**SHexCer 42:2;O2**

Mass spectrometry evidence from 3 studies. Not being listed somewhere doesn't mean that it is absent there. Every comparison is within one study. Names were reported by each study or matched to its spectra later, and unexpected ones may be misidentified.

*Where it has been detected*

- HCT116 spheroids (Homo sapiens)  1 study
- HT-29 spheroids (Homo sapiens)  1 study
- brain (Mesocricetus auratus)  1 study
- brain (Mus musculus)  1 study
- ear skin (Mus musculus)  1 study
- eye (Mus musculus)  1 study
- feces (Mus musculus)  1 study